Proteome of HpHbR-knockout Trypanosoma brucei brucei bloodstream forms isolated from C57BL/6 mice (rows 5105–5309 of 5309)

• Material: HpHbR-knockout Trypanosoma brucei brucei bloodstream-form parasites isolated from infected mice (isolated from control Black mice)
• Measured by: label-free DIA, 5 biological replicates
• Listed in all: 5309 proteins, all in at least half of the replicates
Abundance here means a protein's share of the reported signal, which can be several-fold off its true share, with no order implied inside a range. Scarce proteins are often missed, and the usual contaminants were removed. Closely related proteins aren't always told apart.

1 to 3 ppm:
gene,protein name,organism
Gc,Vitamin D-binding protein,Mus musculus
H2bc7/H2bc14,Histone H2B type 1-F/J/L,Mus musculus
Ighg2c,Immunoglobulin heavy constant gamma 2C,Mus musculus
Ighv1-47,Immunoglobulin heavy variable 1-47,Mus musculus
Igkv10-96,Ig kappa chain V-V region HP R16.7,Mus musculus
Mb,Myoglobin,Mus musculus
Tb11.02.5070b,"hypothetical protein, conserved",
Tb11.0540,hypothetical protein,
Tb11.v5.0174,"ribonuclease H1, putative",
Tb11.v5.0184,"hypothetical protein, conserved",
Tb11.v5.0188,"ATP-NAD kinase, putative",
Tb11.v5.0192,"B-box zinc finger, putative",
Tb11.v5.0222,"NADH dehydrogenase [ubiquinone] flavoprotein 1, mitochondrial, putative",
Tb11.v5.0267,Chromodomain protein 1,
Tb11.v5.0276,"Ribosomal protein S5, C-terminal domain containing protein, putative",
Tb11.v5.0663,"hypothetical protein, conserved",
Tb11.v5.0688,"tRNA pseudouridine synthase D (TruD), putative",Trypanosoma brucei
Tb11.v5.0851,"ribonuclease HII, putative",
Tb11.v5.0967,"F-box protein, putative",
Tb927.1.1200,Mitochondrial ribosomal protein S15,Trypanosoma brucei
Tb927.1.1880,WD40 repeat-containing protein,Trypanosoma brucei
Tb927.1.2700,Uncharacterized protein,Trypanosoma brucei
Tb927.1.2710,Flagella connector protein 7,Trypanosoma brucei
Tb927.1.3120,"Peptidase C50 separase, putative",Trypanosoma brucei
Tb927.1.3560,"Centrosomal protein of 164 kDa, putative",Trypanosoma brucei
Tb927.1.4100,cytochrome oxidase subunit IV,
Tb927.1.840,"transmembrane protein, putative",Trypanosoma brucei
Tb927.10.10650,"cytosolic Fe-S cluster assembly factor NAR1, putative",
Tb927.10.11480,"hypothetical protein, conserved",
Tb927.10.11830,"hypothetical protein, conserved",
Tb927.10.12170,"RAB-interacting protein, putative",
Tb927.10.12260,"cytosolic nonspecific dipeptidase, putative",
Tb927.10.12460,"Zinc finger, C3HC4 type (RING finger), putative",
Tb927.10.13470,"PA26 p53-induced protein (sestrin), putative",
Tb927.10.13640,"hypothetical protein, conserved",
Tb927.10.13760,"hypothetical protein, conserved",
Tb927.10.15460,"Vacuolar protein sorting associated protein 36, putative",
Tb927.10.15700,"hypothetical protein, conserved",
Tb927.10.1870,"LSU ribosomal protein, mitochondrial, putative",
Tb927.10.2800,mitochondrial ribosomal protein s6,
Tb927.10.3610,"hypothetical protein, conserved",
Tb927.10.4130,NADH-ubiquinone oxidoreductase B13 subunit,
Tb927.10.6850,"Mitochondrial ribosomal protein S18, putative",
Tb927.10.7240,kinetoplastid kinetochore protein 14,
Tb927.10.7430,"GTP-binding protein, putative",
Tb927.10.7860,"hypothetical protein, conserved",
Tb927.10.8115,hypothetical protein,
Tb927.10.910,DNA repair and recombination helicase protein PIF6,
Tb927.10.9140,"FAD dependent oxidoreductase, putative",
Tb927.10.930,"hypothetical protein, conserved",
Tb927.10.9370,"hypothetical protein, conserved",
Tb927.10.9930,PHD finger domain protein 1,
Tb927.11.13830,"DnaJ domain containing protein, putative",
Tb927.11.14030,cyclin 9,
Tb927.11.15300,"hypothetical protein, conserved",
Tb927.11.15850,kinteoplast poly(A) polymerase complex 1 subunit,
Tb927.11.16010,"hypothetical protein, conserved",
Tb927.11.270,mitochondrial carrier protein,
Tb927.11.2900,"HIT zinc finger, putative",
Tb927.11.3420,"leucine-rich repeat protein (LRRP), putative",
Tb927.11.3640,Mitochondrial ribosomal protein L27,
Tb927.11.4780,"pyruvate dehydrogenase (lipoamide) kinase, putative",
Tb927.11.6310,"hypothetical protein, conserved",
Tb927.11.6770,"hypothetical protein, conserved",
Tb927.11.7580,"hypothetical protein, conserved",
Tb927.11.7680,"hypothetical protein, conserved",
Tb927.11.7920,SUMO-interacting motif-containing protein,
Tb927.11.8010,"DNA repair protein, putative",
Tb927.11.830,"hypothetical protein, conserved",
Tb927.11.8920,"Centrosomal protein of 120 kDa, putative",
Tb927.11.9120,"SNF2 family N-terminal domain/Ring finger domain containing protein, putative",
Tb927.11.9970,"Small acidic protein family, putative",
Tb927.2.1730,"hypothetical protein, conserved",
Tb927.2.2400,"glycosyltransferase (GlcNAc), putative",
Tb927.2.2580,"hypothetical protein, conserved",
Tb927.2.2720,"STE/STE7 protein kinase, putative",
Tb927.2.4460,Kinetoplast ribosomal PPR-repeat containing protein 21,
Tb927.2.4670,"hypothetical protein, conserved",
Tb927.2.5180,"aldo-keto reductase, putative",
Tb927.2.6200,"adenosine transporter 2, putative",
Tb927.3.2040,"kinesin, putative",
Tb927.3.2770,Mitochondrial processome subunit 3,
Tb927.3.3740,Nuclear FMR1 interacting protein 1,
Tb927.3.4350,"twin BRCT domain containing protein, putative",
Tb927.3.4460,"F-box protein, putative",
Tb927.3.5200,"hypothetical protein, conserved",
Tb927.3.990,"hypothetical protein, conserved",
Tb927.4.3690,"Mitochondrial SSU ribosomal protein, putative",
Tb927.4.4400,Uncharacterized protein,Trypanosoma brucei
Tb927.4.4880,"RING-variant domain containing protein, putative",
Tb927.4.490,"hypothetical protein, conserved",
Tb927.5.1790,"Mitochondrial SSU ribosomal protein, putative",
Tb927.5.2440,"Centrosomal protein of 164 kDa, putative",
Tb927.5.2730,"hypothetical protein, conserved",
Tb927.5.3020,"pre-mRNA-splicing factor SLU7, putative",
Tb927.5.3160,"CMGC/CLK family protein kinase, putative",
Tb927.5.3320,"Pseudokinase, putative",
Tb927.5.3520,"queuine tRNA-ribosyltransferase, putative",
Tb927.5.4340,"basal body component, putative",
Tb927.5.600,"hypothetical protein, conserved",
Tb927.6.1160,"leucine-rich repeat protein (LRRP), putative",
Tb927.6.1310,"Trypanosomal VSG domain containing protein, putative",
Tb927.6.1860,"ribosome recycling factor, putative",
Tb927.6.3180,"hypothetical protein, conserved",
Tb927.6.3230,"RNA pseudouridylate synthase, putative",
Tb927.6.3580,"ATP-dependent DEAD/H DNA helicase recQ, putative",
Tb927.6.610,kinetoplast ribosomal PPR-repeat containing protein 18,
Tb927.7.1010,Mitoribosomal SSU assembly factor 30,
Tb927.7.2290,"EF-hand domain pair, putative",
Tb927.7.3510,Mitoribosomal LSU assembly factor 21,
Tb927.7.4080,DNA excision repair protein ERCC 6,
Tb927.7.4150,"hypothetical protein, conserved",
Tb927.7.4410,"hypothetical protein, conserved",
Tb927.7.4470,"hypothetical protein, conserved",
Tb927.7.4710,Mitochondrial ribosomal protein L46,
Tb927.7.5590,"Domain of unknown function (DUF3883), putative",
Tb927.7.560,"hypothetical protein, conserved",
Tb927.7.5810,"Protein of unknown function (DUF1637), putative",
Tb927.7.6480,"hypothetical protein, conserved",
Tb927.7.6740,"ATPase family associated with various cellular activities (AAA), putative",
Tb927.7.7110,"leucine-rich repeat protein (LRRP), putative",
Tb927.7.720,BRCT domain-containing protein,
Tb927.7.790,"hypothetical protein, conserved",
Tb927.8.2440,"hypothetical protein, conserved",
Tb927.8.3230,"hypothetical protein, conserved",
Tb927.8.3830,"ATP-dependent DEAD/H RNA helicase, putative, mitochondrial",
Tb927.8.4140,Anaphase-promoting complex-associated protein AP3,
Tb927.8.5220,"hypothetical protein, conserved",
Tb927.8.5480,"hypothetical protein, conserved",
Tb927.8.5640,putative succinate dehydrogenase subunit,
Tb927.8.5860,mitochondrial ribosomal protein L17,
Tb927.8.6820,putative citrate lyase,
Tb927.8.6970,"3-methylcrotonyl-CoA carboxylase alpha subunit, putative",
Tb927.8.7520,"aminopeptidase, putative",
Tb927.8.7750,Uncharacterized protein,Trypanosoma brucei
Tb927.8.7780,"hypothetical protein, conserved",
Tb927.8.8190,"hypothetical protein, conserved",
Tb927.8.940,Flagella connector protein 1,
Tb927.9.10060,"hypothetical protein, conserved",
Tb927.9.11790,"membrane transporter protein, putative",
Tb927.9.12500,Present in the outer mitochondrial membrane proteome 7,
Tb927.9.13010,"50S ribosome-binding GTPase, putative",
Tb927.9.13340,"Nop53 (60S ribosomal biogenesis), putative",
Tb927.9.13530,"Presequence translocase-associated motor 16, putative",
Tb927.9.2030,Orc1-like protein,
Tb927.9.2130,"hypothetical protein, conserved",
Tb927.9.2280,"hypothetical protein, conserved",
Tb927.9.4450,hypothetical protein,
Tb927.9.4920,"hypothetical protein, conserved",
Tb927.9.5000,"hypothetical protein, conserved",
Tb927.9.5300,kinetoplast ribosomal PPR-repeat containing protein 16,
Tb927.9.6110,Nucleus and spindle associated protein 2,
Tb927.9.6410,"hypothetical protein, conserved",
Tb927.9.8670,"hypothetical protein, conserved",
Tb927.9.9190,"hypothetical protein, conserved",
Tb927.9.9220,ribonuclease P,

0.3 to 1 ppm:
gene,description,organism
Otof,Otoferlin,Mus musculus
Pkp1,Plakophilin-1,Mus musculus
PSMB3,Proteasome subunit beta type-3,Mus musculus
Tb11.02.5100b,"hypothetical protein, conserved",
Tb11.0340,Uncharacterized protein,Trypanosoma brucei
Tb11.v5.0205,"hypothetical protein, conserved",
Tb11.v5.0306,"Triglyceride lipase, putative",
Tb11.v5.0477,"TPR repeat, putative",
Tb927.1.370,"leucine-rich repeat protein (LRRP), putative",Trypanosoma brucei
Tb927.10.11750,"hypothetical protein, conserved",
Tb927.10.12600,Small RNA 2'-O-methyltransferase,
Tb927.10.1380,"Serine/threonine-protein kinase NEK19, putative",
Tb927.10.1580,MICOS complex subunit MIC10-1,
Tb927.10.3070,"hypothetical protein, conserved",
Tb927.10.3290,"hypothetical protein, conserved",
Tb927.10.8620,"hypothetical protein, conserved",
Tb927.11.10190,telomerase reverse transcriptase,
Tb927.11.10970,"RWD domain/Uncharacterized protein family UPF0029, putative",
Tb927.11.12700,"hypothetical protein, conserved",
Tb927.11.13560,SET domain protein 10,
Tb927.11.14820,"hypothetical protein, conserved",
Tb927.11.16530,"hypothetical protein, conserved",
Tb927.11.5920,"DnaJ domain-containing protein, putative",
Tb927.3.2250,"hypothetical protein, conserved",
Tb927.3.2730,SUMO-interacting motif-containing protein,
Tb927.3.3090,"helicase, putative",
Tb927.3.4950,"hypothetical protein, conserved",
Tb927.4.3950,"cytoskeleton-associated protein CAP5.5, putative",
Tb927.4.3980,"chaperone protein DnaJ, putative",
Tb927.5.2810,"hypothetical protein, conserved",
Tb927.5.3330,"hypothetical protein, conserved",
Tb927.7.3930,"hypothetical protein, conserved",
Tb927.7.5940,Protein Associated with Differentiation,
Tb927.8.2960,Probable methyltransferase BTM2 homolog,
Tb927.8.5200,"Mitochondrial SSU ribosomal protein, putative",
Tb927.8.5690,,
Tb927.8.5750,"hypothetical protein, conserved",
Tb927.8.5820,"Las1-like, putative",
Tb927.9.10650,hypothetical protein,
Tb927.9.11750,"methyltransferase domain containing protein, putative",
Tb927.9.11770,"Fusaric acid resistance protein-like, putative",
Tb927.9.11830,"hypothetical protein, conserved",
Tb927.9.1390,"CSL zinc finger, putative",
Tb927.9.1950,"NADH dehydrogenase (ubiquinone) 1 alpha subcomplex subunit, putative",
Tb927.9.2800,"hypothetical protein, conserved",
Tb927.9.3680,"hypothetical protein, conserved",

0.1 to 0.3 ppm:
gene,protein
Tb927.5.1530,"Flavin-binding monooxygenase-like, putative"
Tb927.5.1770,"RNA pseudouridylate synthase, putative"

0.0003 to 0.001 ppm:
symbol,name
Tb06.3A7.270,"zinc finger protein, C2H2 type, putative"